# queA S-adenosylmethionine:tRNA ribosyltransferase-isomerase in Staphylococcus aureus [Q2FXT5]

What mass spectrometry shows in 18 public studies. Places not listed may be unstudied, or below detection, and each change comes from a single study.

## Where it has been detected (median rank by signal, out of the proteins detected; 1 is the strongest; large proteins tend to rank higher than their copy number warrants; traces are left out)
* cultured cells	no. 610 of 1400 (17 studies, middle half 370 to 800)

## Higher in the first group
* Staphylococcus aureus USA300 JE2 strains grown in Mueller-Hinton broth | monensin-resistant mutant 2 vs susceptible parent strain | 1.3× (n=2)
* Staphylococcus aureus USA300 JE2 strains grown in Mueller-Hinton broth | monensin-resistant mutant 3 vs susceptible parent strain | 1.5× (n=2)
* Staphylococcus aureus USA300 JE2 strains grown in Mueller-Hinton broth | monensin-resistant mutant 4 vs susceptible parent strain | 1.5× (n=2)

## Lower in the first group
* cells of Staphylococcus aureus USA300 LAC grown in TSB | 16 h vs 3 h of growth | 1.6× (n=4)
* secreted proteins from Staphylococcus aureus USA300 LAC cultures grown in TSB | 6 h vs 3 h of growth | 3.9× (n=4)
* Staphylococcus aureus USA300 JE2 cultures in BHI broth | cefazolin (16 µg/mL) vs untreated | 2× (n=3)
* Staphylococcus aureus JE2 (MRSA) cultures grown on agar | growth on bovine serum vs growth on BHI | 2.6× (n=5)
* Staphylococcus aureus JE2 (MRSA) cultures grown on agar | growth in milk vs growth on BHI | 2.9× (n=5)